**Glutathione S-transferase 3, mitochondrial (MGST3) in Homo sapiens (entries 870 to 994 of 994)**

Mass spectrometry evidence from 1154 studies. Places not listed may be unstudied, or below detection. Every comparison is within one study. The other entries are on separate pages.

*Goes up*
• human PaTu-8988T pancreatic cancer cells | 5 uM brequinar (24 h) vs DMSO | 1.5x (n=3)
• human PC3 cells | compound T (48 h) vs DMSO | 1.6x (n=3)
• human POE Ewing sarcoma cells with doxycycline-inducible EWSR1-FLI1 shRNA | doxycycline-induced EWSR1-FLI1 knockdown vs untreated | 1.6x (n=3)
• human RC-K8 lymphoma cell clones | ZNF217 knockout vs wild type | 1.7x (n=4)
• human ReNcell neural stem cells differentiated into neurons | day 8 vs day 0 of neuronal induction, 2D culture | 2.4x (n=2)
• human ReNcell neural stem cells differentiated into neurons | day 18 vs day 0 of neuronal induction, 2D culture | 3.2x (n=2)
• human ReNcell neural stem cells differentiated into neurons | day 3 vs day 0 of neuronal induction, 3D culture | 1.4x (n=2)
• human ReNcell neural stem cells differentiated into neurons | day 8 vs day 0 of neuronal induction, 3D culture | 1.8x (n=2)
• human ReNcell neural stem cells differentiated into neurons | day 18 vs day 0 of neuronal induction, 3D culture | 2.1x (n=2)
• human RPE1 cells arrested in G1 with palbociclib | palbociclib 6 days vs 2 days | 1.4x (n=3)
• in vitro differentiated human SGBS adipocytes | rosiglitazone vs DMSO (8 days) | 1.6x (n=3)
• human SH-SY5Y neuroblastoma cells | differentiated vs undifferentiated, wild type | 2.6x (n=3)
• human SH-SY5Y neuroblastoma cells | heterozygous USP7 knockout vs wild type, undifferentiated | 2.3x (n=3)
• human SH-SY5Y neuroblastoma cells | retinoic acid in 10% FBS for 6 days vs undifferentiated | 3.3x (n=3)
• human SH-SY5Y neuroblastoma cells | retinoic acid then retinoic acid plus TPA in 10% FBS for 6 days vs undifferentiated | 2.5x (n=3)
• human SH-SY5Y neuroblastoma cells | differentiation for 10 days vs undifferentiated, wild type | 2.1x (n=3)
• human SK-MEL-2 melanoma cells | CDS2 knockout vs control sgRNA | 1.8x (n=4)
• intact dorsal forebrain-enriched telencephalic organoids grown from human H9 embryonic stem cells | day 60 vs day 40 | 1.4x (n=3)
• undifferentiated human THP-1 monocytic cells | 20 nm ammonium gold nanoparticles (15 µg/mL, 24 h) vs untreated | 1.9x (n=3)
• human THP-1 cells | Semliki Forest virus infection vs mock | 2.7x (n=4)
• PMA-differentiated human THP-1 macrophages | MVA infection (12 h) vs mock-infected (12 h) | 1.6x (n=2)
• PMA-differentiated human THP-1 macrophages | MVA infection with cytosine arabinoside (12 h) vs mock-infected (12 h) | 1.6x (n=2)
• PMA-differentiated human THP-1 macrophages vs human THP-1 cells | PMA-differentiated M0 macrophages vs undifferentiated THP-1 monocytes | 3.4x (n=3)
• human naive pluripotent stem cells differentiated in 2D culture toward trophectoderm | 2% DMSO vs N2B27 medium without DMSO | 1.7x

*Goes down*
• human 22Rv1 prostate cancer cells vs human RWPE-1 benign prostate epithelial cells | 22Rv1 prostate cancer cells vs benign RWPE-1 cells, both in MEM | 5.4x (n=3)
• human A549 cells with doxycycline-induced expression of a V5-tagged protein | interferon alpha (500 U/mL, 16 h) vs untreated, in eGFP-expressing cells | 1.8x (n=3)
• human stem cell-derived lung alveolar type II epithelial cells | nsp15 K290A EndoU mutant vs wild-type SARS-CoV-2 (72 h) | 1.9x (n=3)
• primary human brain astrocytes cultured from healthy cortical tissue | SARS-CoV-2 infection vs mock | 1.4x (n=3)
• primary human brain astrocytes cultured from healthy cortical tissue | HIV-1 and SARS-CoV-2 co-infection vs mock | 1.4x (n=3)
• primary B cells isolated from human peripheral blood and cultured | EBV infection (2 days) vs uninfected | 2.4x (n=3)
• primary B cells isolated from human peripheral blood and cultured | EBV infection (4 days) vs uninfected | 4.6x (n=3)
• primary B cells isolated from human peripheral blood and cultured | EBV infection (7 days) vs uninfected | 4.6x (n=3)
• primary B cells isolated from human peripheral blood and cultured | EBV infection (14 days) vs uninfected | 2.9x (n=3)
• primary B cells isolated from human peripheral blood and cultured | EBV infection (28 days) vs uninfected | 1.8x (n=3)
• human BT-474 breast cancer cells | trastuzumab-resistant vs parental | 2x
• human BT-549 breast cancer cells vs human MCF-10A breast epithelial cells | BT-549 triple-negative breast cancer cells vs non-tumorigenic MCF-10A cells | 5.1x (n=9)
• human Calu-3 lung adenocarcinoma cells | ancestral SARS-CoV-2 (7 days) vs not infected | 1.3x (n=3)
• human Calu-3 lung adenocarcinoma cells | alpha variant SARS-CoV-2 (7 days) vs not infected | 1.4x (n=3)
• primary chronic lymphocytic leukemia B cells from peripheral blood of patients, cultured ex vivo | 48 h after BCR stimulation vs before stimulation | 2x (n=6)
• cultured human cells | FBL knockdown vs scrambled control, 96 h | 1.4x (n=3)
• hepatic progenitor cells (day 9 of differentiation) derived from human embryonic stem cells | HNF4A DNA-binding domain deletion vs wild type, at day 9 | 1.5x (n=4)
• immature hepatocytes (day 16 of differentiation) derived from human embryonic stem cells | HNF4A DNA-binding domain deletion vs wild type, at day 16 | 4x (n=4)
• immortalized human gingival keratinocyte HGEK-16 cells | HK83 Δtle5 Δglh vs wild-type HK83, both with A. actinomycetemcomitans JP2 | 1.7x (n=6)
• human HT-29 colorectal adenocarcinoma cells | 25 µM mitragynine (24 h) vs DMSO vehicle | 1.5x (n=5)
• ileal biopsies from patients with Crohn's disease | ulcer edge vs paired non-involved tissue | 1.7x (n=8)
• human induced pluripotent stem cells 201B7 vs human dermal fibroblasts HDF1388 in culture | iPSC 201B7 vs parental dermal fibroblasts | 1.9x (n=3)
• infrarenal abdominal aorta tissue from human adults | aneurysm tissue without thrombus vs control aorta | 2.9x (n=5)
• human Ff-I01 iPSCs differentiated into hepatocyte-like cells in 2D culture | day 4 of differentiation vs day 0 iPSCs | 1.6x (n=2)
• human K029A melanoma cells | chronic BRAF-inhibitor resistant vs parental, both DMSO-treated | 5.5x (n=3)
• formalin-fixed paraffin-embedded kidney explant tissue from humans | diabetic kidney disease vs non-diseased kidney | 1.7x (n=5)
• kidney organoids differentiated from human induced pluripotent stem cells | day 34 vs day 22 of differentiation | 1.6x (n=3)
• formalin-fixed paraffin-embedded liver tissue from patients with hepatocellular carcinoma | lymphocyte-rich hepatocellular carcinoma vs adjacent normal tissue | 1.6x (n=13)
• human LNCaP prostate cancer cells vs human RWPE-1 benign prostate epithelial cells | LNCaP prostate cancer cells vs benign RWPE-1 cells, both in MEM | 2.4x (n=3)
• monocyte-derived myeloid cells from healthy human blood donors vs monocytes from healthy human blood donors | M1 macrophages vs monocytes | 2.5x (n=3)
• monocyte-derived myeloid cells from healthy human blood donors vs monocytes from healthy human blood donors | M2 macrophages vs monocytes | 3x (n=3)
• single human MDA cells | fixed for 24 h (1) vs fresh | 1.6x (n=19)
• human MDA-MB-231 breast cancer cells vs human MCF-10A breast epithelial cells | MDA-MB-231 triple-negative breast cancer cells vs non-tumorigenic MCF-10A cells | 3.2x (n=9)
• membrane proteins enriched by Triton X-114 phase separation from human P493-6 cells | 100 nM IMP1088 for 18 h vs DMSO | 2.3x (n=4)
• human induced pluripotent stem cell-derived retinal pigment epithelium monolayers | 48 h after enzymatic dissociation vs undissociated monolayer | 1.3x (n=3)
• single human RKO cells | fixed for 20 min (1) vs fresh | 1.5x (n=17)
• human RPE1 cells arrested in G1 with palbociclib | palbociclib alone (enlarged) vs palbociclib plus Torin1 for 6 days | 1.7x (n=3)
• sonicate fluid from arthroplasty components removed at revision surgery from people | periprosthetic joint infection vs non-infectious arthroplasty failure | 2.2x (n=24)
• human SW620 colorectal adenocarcinoma cells vs human SW480 colorectal adenocarcinoma cells | SW620 vs SW480 cells | 1.4x (n=3)
• tissue-engineered human veins | reconditioning with whole blood vs decellularized | 2x (n=15)
• human WERI-RB1 retinoblastoma cells | etoposide-resistant WERI-ETOR vs parental WERI-RB1 | 3.4x (n=5)

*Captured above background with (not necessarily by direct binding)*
• avidin pull-downs of clicked proteomes from human A549 cells | STA-181 probe vs DMSO | 2.4x (n=4)
• anti-HA pull-downs from human A549 cells expressing HA-tagged viral proteins | HA-SARS-CoV-2 NSP6 pull-down vs control pull-down | 3.8x (n=4)
• anti-FLAG pull-downs from human cells expressing FLAG-tagged constructs | RP11-433J24.5 microprotein pull-down vs FLAG control | 2.7x (n=3)
• anti-FLAG pull-downs from human cultured cells | TMEM126A-Flag pull-down vs wild-type control, digitonin | quantified only in TMEM126A-Flag Dig (n=3)
• neutravidin pull-downs of clicked probe-labeled proteins from human epithelial cancer cells | x-alk-IAA probe with UV vs without UV | 2.9x (n=4)
• anti-FLAG pull-downs from human HaCaT keratinocytes expressing FLAG-tagged dengue virus envelope protein | wild-type envelope pull-down vs control pull-down | 5.4x (n=3)
• anti-FLAG pull-downs of mitochondria from human HEK293 Flp-In T-REx cells | FLAG-TOM20 pull-down vs control pull-down | 20x (n=4)
• pull-downs with recombinant K57A-Rlig1 from lysates of human HEK293 Rlig1-knockout cells vs pull-downs with beads alone from lysates of human HEK293 Rlig1-knockout cells | K57A-Rlig1 pull-down vs bead control, menadione-treated cells | 3.7x (n=3)
• GFP-Trap pull-downs from human HEK293T cells transiently expressing split-Venus constructs | ARL6IP1-FAM134B heterodimer (V1-ARL6IP1/V2-FAM134B) pull-down vs Venus control | 2.1x (n=3)
• streptavidin pull-downs of biotinylated proteins from human HEK293T cells transiently expressing APEX2 fusion proteins | GPER1-APEX2 with estradiol vs APEX2-NES control | 3.3x (n=3)
• anti-FLAG pull-downs from human HEK293T cells transfected with N-terminal Strep-Flag-tagged constructs | CEP70 CC1-2 fragment pull-down vs RAF1 control pull-down | 2.1x (n=6)
• anti-HA pull-downs from human HEK293T AIFM1 knockout cells | AIFM1-HA pull-down vs mock | quantified only in AIFM1-HA (n=4)
• streptavidin pull-downs of biotinylated proteins from human HEK293T cells | split TurboID tau repeat domain proximity labeling vs mock transfection | quantified only in split TurboID TauRD (n=6)
• anti-FLAG pull-downs from mitochondria of human HEK293T cells | TOMM22-FLAG pull-down vs empty vector control | 17x (n=3)
• anti-FLAG pull-downs from mitochondria of human HEK293T cells | TOMM22-FLAG pull-down vs empty vector pull-down | 15x (n=4)
• anti-FLAG pull-downs from mitochondria of human HEK293T cells | TOMM22-FLAG pull-down vs empty vector pull-down, both after tBu-PhoX crosslinking | 37x (n=5)
• anti-His pull-downs from human HEK293T Flp-In T-REx cells after DSP cross-linking and digitonin lysis | AFG3L2-His pull-down vs cells without His-tagged bait | 3.2x (n=4)
• anti-His pull-downs from human HEK293T Flp-In T-REx cells after DSP cross-linking and digitonin lysis | AFG3L2 E408Q-His pull-down vs cells without His-tagged bait | 2.9x (n=4)
• WEL028 probe streptavidin pull-downs from human HL-60 cells differentiated towards macrophages with PMA (16 nM, 48 h) | WEL028 (1 µM, 48 h) probe pull-down vs DMSO vehicle, FES S700C knock-in | quantified only in S700C WEL028 (n=3)
• anti-HSP27 immunoprecipitations from human LNCaP prostate cancer cells | HSP27 immunoprecipitation vs beads-only control | 2.1x (n=3)
• KMT2A-rearranged B-cell precursor acute lymphoblastic leukemia patient-derived xenograft cells isolated from spleens of NSG mice | surface biotinylation pull-down vs non-biotinylated control | quantified only in Biotinylated (n=11)
• biotin-azide Neutravidin pull-downs of photo-crosslinked probe-labelled proteins from human SJSA-1 cells | OB-b3 probe (1 µM) vs null probe (20 µM) | quantified only in OB-b3 probe (n=4)
• biotin-azide Neutravidin pull-downs of photo-crosslinked probe-labelled proteins from human SJSA-1 cells | OP-1 probe (10 µM) vs null probe (20 µM) | quantified only in OP-1 probe (n=4)
• biotin-azide Neutravidin pull-downs of photo-crosslinked probe-labelled proteins from human SJSA-1 cells | PP-2 probe (5 µM) vs null probe (20 µM) | quantified only in PP-2 probe (n=4)
• human SK-BR-3 cells labelled with trastuzumab-PEG12-deazaflavin conjugate and diazirine-biotin vs human SK-BR-3 cells labelled with IgG-PEG12-deazaflavin conjugate and diazirine-biotin | trastuzumab-PEG12-deazaflavin vs IgG-PEG12-deazaflavin control | 2.2x (n=3)
• anti-Flag pull-downs from human SW620 colorectal cancer cells | SLAP-Flag pull-down vs control pull-down | 3x (n=3)
• anti-GFP pull-downs from human U2OS cells | GFP-FAM134B pull-down vs GFP alone | quantified only in FAM134B DMSO (n=3)
• streptavidin pull-downs of biotinylated proteins from human U-2 OS cells expressing TurboID-RPA2-mCherry-Cry2 vs streptavidin pull-downs of biotinylated proteins from human U-2 OS cells expressing TurboID-mCherry-Cry2 | TurboID-RPA2 with blue light vs TurboID-mCherry-Cry2 with blue light | 2.3x (n=6, technical repeats)
• streptavidin pull-downs of biotinylated proteins from human U-2 OS cells expressing TurboID-RPA2-mCherry-Cry2 vs streptavidin pull-downs of biotinylated proteins from human U-2 OS cells expressing TurboID-mCherry-Cry2 | TurboID-RPA2 dark vs TurboID-mCherry-Cry2 control | 2.4x (n=6, technical repeats)

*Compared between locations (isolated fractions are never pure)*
• extracellular vesicles isolated by density gradient from postmortem brain tissue of individuals with Alzheimer's disease | density fraction 4 (endo-lysosomal-enriched EVs) vs fraction 1 (plasma membrane-enriched EVs) | 2x higher (n=8)
• extracellular vesicles isolated by density gradient from postmortem brain tissue of individuals with Alzheimer's disease | density fraction 7 (mitochondria-enriched EVs) vs fraction 4 (endo-lysosomal-enriched EVs) | 7x higher (n=8)
• extracellular vesicles isolated by density gradient from postmortem brain tissue of individuals with Alzheimer's disease | density fraction 8 vs fraction 1 | 21x higher (n=5)
• Homo sapiens CD4+ T cells | membrane/organelle fraction vs cytosol, resting cells | 4.7x higher (n=3)
• cortical brain tissue of healthy adult humans | isolated cerebral vessels vs bulk cortical tissue | 2.3x higher (n=4)
• Homo sapiens cultured cells | nucleus vs cytoplasm in mock-infected cells | 6.7x higher (n=4)
• Homo sapiens | embryonic stem cells vs foreskin fibroblasts | 5x lower (n=3)
• laser-microdissected epithelial cells from human fallopian tube lesions and high-grade serous carcinoma | FOXJ1-positive vs FOXJ1-negative epithelium | 1.6x higher (n=25)
• Homo sapiens | fibroblasts vs embryonic stem cells | 2.3x higher (n=3)
• Homo sapiens | foreskin fibroblasts vs H9 embryonic stem cells | 1.6x higher (n=3)
• Homo sapiens | foreskin fibroblasts vs HS980 embryonic stem cells | 1.6x higher (n=3)
• Homo sapiens foreskin fibroblasts | nuclear vs cytoplasmic fraction, mock-infected | 6.2x higher (n=3)
• Homo sapiens | HCT116 vs HCT15 cells, both with BSA vehicle | 1.5x lower (n=6)
• Homo sapiens HEK293F cells | nuclear fraction vs cytoplasmic fraction | 8.4x higher (n=4)
• Homo sapiens | hepatic stellate cells vs hepatocytes | 3x lower (n=3)
• Homo sapiens | HepG2 cells vs PH5CH hepatocytes | 3.7x higher (n=3)
• Homo sapiens | HUVECs vs iPSCs | 1.8x higher (n=3)
• Homo sapiens | hiPS cells vs HEK293 cells, both carrying inducible KRAB-dCas9 | 2.5x higher (n=3)
• Homo sapiens | KURAMOCHI vs NIHOVCAR3 cells | 2.8x higher (n=6)
• Homo sapiens | KURAMOCHI vs CAOV3 cells | 5.4x higher (n=6)
• Homo sapiens | liver sinusoidal endothelial cells vs hepatocytes | 5.3x lower (n=3)
• extracellular vesicles from human MDA-MB-231 breast cancer cells | MoVes vs small EVs | 390x higher (n=3)
• Homo sapiens | hSYN1::dTomato+ neurons vs SOX2::EGFP+ progenitors at day 60 | 1.4x higher (n=3)
• Homo sapiens | hSYN1::dTomato+ neurons vs SOX2::EGFP+ progenitors at day 90 | 1.5x higher (n=3)
• Homo sapiens | hSYN1::dTomato+ neurons vs SOX2::EGFP+ progenitors at day 120 | 1.5x higher (n=3)
• Homo sapiens | ductal organoids vs exocrine tissue | 2.7x higher (n=2)
• Homo sapiens skeletal muscle | type II vs type I fibers, before training | 1.5x lower (n=12)
• Homo sapiens | skull vs vertebra | 2.1x higher (n=15)
• Homo sapiens trophectoderm stem cells | extracellular vesicles vs whole cell lysate | 2.2x higher (n=6)
• laser-microdissected formalin-fixed post-mortem human brain tissue | white matter vs cortex in control brain | 3x lower (n=3)

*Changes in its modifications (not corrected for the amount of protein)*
• K111 GlyGly(K) remnant of ubiquitin and ISG15 conjugation (O14880): lipid droplets isolated from oleic acid-treated, Mycobacterium tuberculosis-infected human THP-1 macrophages | ISG15 knockdown vs control | quantified only in Control (n=3)